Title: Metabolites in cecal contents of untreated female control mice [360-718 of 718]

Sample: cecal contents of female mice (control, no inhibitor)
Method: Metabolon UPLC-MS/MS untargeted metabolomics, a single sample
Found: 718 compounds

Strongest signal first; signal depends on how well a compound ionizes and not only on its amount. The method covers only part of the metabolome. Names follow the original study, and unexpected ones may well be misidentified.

360. PE P-16:0/20:4 (tentative)
361. Cytosine
362. Spermine
363. Sphingosine
364. CAR 18:0;DC (tentative)
365. Dehydrophytosphingosine (tentative)
366. Equol sulfate
367. Valylglutamine
368. MGDG 18:2_18:2 (tentative)
369. Glucuronic acid
370. beta-Guanidinopropionic acid
371. 1-Methylguanosine
372. Nonadecanoic acid
373. Xanthosine
374. 2-Hydroxyarachidic acid (tentative)
375. Erythritol
376. Phytic acid
377. Chenodeoxycholic acid
378. Glutaminylleucine
379. 7-Methylguanine
380. CAR 4:0;OH
381. MG 14:0
382. N-Acetylglutamine
383. FA 14:2 (tentative)
384. Butyrylputrescine or Isobutyrylputrescine
385. 5-Methyl-2'-deoxycytidine
386. LPC 18:1
387. Stearoyl ethanolamide
388. PC 18:0/20:4
389. PE 16:0/20:4 (tentative)
390. Galactonic acid
391. Quinolinic acid
392. Ribonic acid
393. 3-(3-Hydroxyphenyl)propionic acid sulfate
394. 2,4-Dihydroxybutyric acid
395. gamma-Glutamylglutamic acid
396. Kynurenic acid
397. Phe-Ala
398. Sinapic acid
399. FA 12:1;DC (tentative)
400. N-Monomethylarginine
401. 5-Hydroxylysine
402. Histidylalanine
403. Taurocholic acid
404. DGDG 16:0/18:2 (tentative)
405. Xylose
406. 5-(Galactosylhydroxy)lysine
407. Fructose
408. MG 15:0
409. dCMP
410. LPC 18:2
411. 3,4-Dihydroxybutyric acid
412. beta-Cryptoxanthin
413. Prolylglycine
414. 2'-Deoxyadenosine
415. myo-Inositol
416. SM 18:0;O2/16:0 (tentative)
417. PE 18:0/20:4
418. PE P-18:0/20:4 (tentative)
419. PS 18:0_18:1
420. 2-Hydroxybutyric acid or 2-Hydroxyisobutyric acid
421. LPS 18:0 (tentative)
422. PC 16:0/16:1 (tentative)
423. Valylglycine
424. Pimeloylcarnitine or 3-Methyladipoylcarnitine
425. Chrysoeriol
426. Serotonin
427. Glycerophosphoinositol (tentative)
428. Malonylgenistin
429. gamma-Glutamylserine
430. Hydroxymethylpyrimidine
431. 18-Methylnonadecanoic acid
432. Linoleoyl ethanolamide
433. LPE 18:1
434. PC 16:0/22:6
435. Catechol sulfate
436. Argininic acid (tentative)
437. Pantetheine
438. Phenylpyruvic acid
439. 2,4,6-Trihydroxybenzoic acid
440. 7-Ketolithocholic acid
441. N-Acetylserine
442. Naringenin
443. LPE P-16:0 (tentative)
444. Sebacic acid
445. Riboflavin
446. Putrescine
447. Homostachydrine (tentative)
448. DGDG 18:2_18:2 (tentative)
449. CAR 16:0
450. gamma-Glutamylglutamine
451. Phenethylamine
452. Glutaric acid
453. Trimethylamine N-oxide
454. Tryptophylglycine
455. 5,6-Dihydrouridine
456. Suberic acid
457. Homoserine
458. N2-Acetyllysine
459. LPG 16:0 (tentative)
460. N-delta-Acetylornithine
461. PE 18:2/18:2 (tentative)
462. Vanillin
463. Cer 18:2;O2/16:0 (tentative)
464. 1-Methylhistamine
465. MG 18:3
466. Cer 18:1;O2/16:0;OH
467. LPE P-18:1 (tentative)
468. alpha-Amino-epsilon-caprolactam
469. N-Acetylglucosaminylasparagine
470. Methylguanidine
471. 1,5-Anhydroglucitol
472. N1,N12-Diacetylspermine
473. FA 7:0
474. Deoxyguanosine
475. CAR 18:0
476. Leucylhydroxyproline (tentative)
477. alpha-Tocotrienol
478. Fucosterol
479. Tartronic acid
480. Dimethylglycine
481. 2-Oxoadipic acid
482. 2-Methylcitric acid or Homocitric acid
483. HexCer 18:1;O2/16:0
484. 2'-Deoxyuridine
485. gamma-Glutamylphenylalanine
486. LPA 16:0
487. Thymine
488. N1,N10-Dicoumaroylspermidine
489. Syringic acid
490. FA 22:2
491. 2-Hydroxyadipic acid
492. CAR 3:0;DC
493. Diaminopimelic acid
494. Cer 20:1;O2/20:0 (tentative)
495. Heme
496. Ribulose or Xylulose
497. 3-Hydroxypropylmercapturic acid
498. 3-Amino-2-piperidone
499. 2'-Deoxyinosine
500. Pseudouridine
501. Guanidoacetic acid
502. 3-Hydroxysuberic acid
503. Stigmasterol
504. Anthranilic acid
505. Linolenoyl ethanolamide
506. Coumestrol
507. 5-Methylcytosine
508. DG 18:2_22:6 (tentative)
509. Maleic acid
510. Phenyllactic acid
511. Hexadecanedioic acid
512. 3-Hydroxydecanoic acid
513. o-Tyrosine
514. N-Formylphenylalanine
515. 4-Hydroxybenzaldehyde
516. CAR 16:1 (tentative)
517. 2,3-Dihydroxy-3-methylvaleric acid
518. N-Acetylcitrulline
519. CAR 18:1
520. Pentonic acid (tentative)
521. Vanillic acid
522. Pyrraline
523. DIMBOA
524. LPE 18:2 (tentative)
525. 2R,3R-Dihydroxybutyric acid
526. Indoleacetic acid
527. Isovalerylglycine
528. Lactobacillic acid
529. Tyrosol
530. Val-Val-Ala
531. Undecanedioic acid
532. 3-Hydroxybutyric acid
533. N-Acetylleucine
534. CAR 5:0
535. N6-Methyladenosine
536. Sucrose
537. Sphingadienine
538. Octadecanedioic acid
539. 3-Deoxy-D-manno-octulosonic acid
540. Cer 18:1;O2/18:0 (tentative)
541. Homocitrulline
542. Kynurenine
543. Orotic acid
544. 5-Methyluridine
545. 3-Dehydroshikimic acid
546. 3-Hydroxydodecanedioic acid (tentative)
547. PE 16:0/22:6 (tentative)
548. N-Acetylphenylalanine
549. Cystathionine
550. N-Acetylagmatine
551. N-Formylanthranilic acid
552. Cysteic acid
553. LPC 24:0
554. N6-Acetyllysine
555. PC P-16:0/20:4 (tentative)
556. N-Acetylcysteine
557. 2'-O-Methylcytidine
558. Homocysteine
559. LPI 16:0
560. N-Acetylvaline
561. FA 19:0
562. Daidzein sulfate
563. PC P-16:0/18:2 (tentative)
564. Linoleoylcholine (tentative)
565. Cer 38:1;O2 (tentative)
566. Genistein sulfate (tentative)
567. MG 16:1 (tentative)
568. chiro-Inositol
569. 7alpha-Hydroxy-3-oxo-4-cholestenoic acid
570. Pinosylvin monomethyl ether
571. Tryptamine
572. 1-Methyladenosine
573. MGDG 18:3_18:3 (tentative)
574. Harmane
575. 3-Indoleglyoxylic acid
576. PC 16:0/18:0
577. Isocitric lactone
578. FA 24:6
579. Dodecanedioic acid
580. Pyruvic acid
581. Mannonic acid (tentative)
582. Afromosin
583. Ergothioneine
584. Mannose
585. PC 14:0/16:0
586. Taurocholenate sulfate (tentative)
587. gamma-Glutamylthreonine
588. 3-(4-Hydroxyphenyl)lactic acid
589. MG 22:6
590. 5-Hydroxyindoleacetic acid
591. SM 18:1;O2/18:0
592. 4-Hydroxyphenylacetic acid
593. FA 16:1;DC (tentative)
594. 1-Methylinosine
595. gamma-Glutamylhistidine
596. N-Acetyltaurine
597. Glycomuricholic acid (tentative)
598. Methionine sulfone
599. Cer 18:0;O2/18:0 (tentative)
600. MGDG 18:2/18:3 (tentative)
601. PC P-16:0/18:1 (tentative)
602. PE 18:0/22:6 (tentative)
603. Palmitoylcholine
604. 2-Hydroxylignoceric acid (tentative)
605. N-Acetylhomocitrulline
606. N-Acetylisoleucine
607. gamma-Glutamylleucine
608. Indoxyl sulfate
609. Hypotaurine
610. N-Glycolylneuraminic acid
611. CAR 17:0 (tentative)
612. Biliverdin
613. N-Acetyl-beta-alanine
614. FA 10:1 (tentative)
615. LPE 18:0 (tentative)
616. Octadecadienedioic acid (tentative)
617. Allantoin
618. DG 18:3_18:3 (tentative)
619. 3-Hydroxyisovalerylcarnitine
620. 8-Hydroxyoctanoic acid
621. SM 33:1;O2 (tentative)
622. Cyclo(His-Pro) (tentative)
623. Isobutyrylglycine
624. CAR 20:1 (tentative)
625. gamma-Glutamylisoleucine (tentative)
626. Oleoylcholine
627. Isoleucylhydroxyproline (tentative)
628. 1-Methylhistidine
629. 3-Hydroxyhexanoic acid
630. N2,N6-Diacetyllysine
631. SPH 17:1;O2
632. CAR 14:0
633. LPI 18:0
634. Ferulic acid 4-sulfate
635. LPC P-16:0 (tentative)
636. CAR 18:2 (tentative)
637. Arabitol or Xylitol
638. SM 18:1;O2/22:0 (tentative)
639. Glycolic acid
640. Matairesinol
641. Cer 18:1;O2/17:0 (tentative)
642. FA 12:2 (tentative)
643. PC 18:0/22:6
644. Digalactosylglycerol (tentative)
645. MG 20:4
646. DG 16:0_18:3 (tentative)
647. Cer 18:1;O2/14:0 or Cer 16:1;O2/16:0 (tentative)
648. 3-Hydroxysebacic acid
649. N-Acetylpyrraline
650. 3-Ureidopropionic acid
651. SM 18:1;O2/16:0;O (tentative)
652. Cysteinesulfinic acid
653. N-Acetyltyrosine
654. Bilirubin (tentative)
655. DG 16:1_18:2 or DG 16:0_18:3 (tentative)
656. CAR 6:0
657. Tyrosylglycine
658. FA 20:1;DC (tentative)
659. Thioproline
660. 1,2,3-Benzenetriol sulfate
661. 3-Hydroxyoctanoic acid
662. DGDG 18:2/18:3 (tentative)
663. Phenylacetylglycine
664. DGDG 18:3_18:3
665. 3-Hydroxyisobutyric acid
666. 2-Hydroxydecanoic acid
667. Dimethylguanidino valeric acid (tentative)
668. Tryptophol
669. Phenol sulfate
670. SPB 16:1;O2 (tentative)
671. Adipic acid
672. gamma-Glutamyltryptophan
673. PC 18:2/18:3 (tentative)
674. MG 20:3
675. 1-Methylguanine
676. N2,N2-Dimethylguanosine
677. Shikimic acid
678. MG 17:1 (tentative)
679. Phenylacetic acid
680. Ascorbic acid 3-sulfate (tentative)
681. Ribitol
682. PI 16:0/18:2
683. S-Methylcysteine
684. Palmitoleoyl ethanolamide (tentative)
685. 4-Methylthio-2-oxobutanoic acid
686. gamma-Glutamyltyrosine
687. Dihydroorotic acid
688. beta-Citrylglutamic acid
689. 1-Ribosylimidazoleacetic acid (tentative)
690. Vanillactic acid
691. N-Palmitoylglycine
692. Galactosylglycerol
693. 1-Methyl-beta-carboline-3-carboxylic acid
694. Tauroursodeoxycholic acid
695. Daidzin
696. N-Succinyl-phenylalanine
697. Cyclo(leucyl-prolyl)
698. O-Sulfotyrosine
699. Luteolin sulfate
700. Pinosylvin
701. S-Carboxyethylcysteine
702. alpha-CEHC sulfate
703. PI 16:0/18:1 (tentative)
704. CAR 8:0
705. p-Cresol sulfate
706. Apigenin sulfate
707. LPI 18:1
708. 2'-O-Methyluridine
709. N-Linoleoylglycine
710. N6-Succinyladenosine
711. 4-Hydroxyhippuric acid
712. N6-Carbamoylthreonyladenosine
713. Feruloylquinic acid
714. Salicyluric acid
715. Glycitein sulfate
716. Vanillin sulfate
717. N-Butyrylleucine
718. N-Butyrylphenylalanine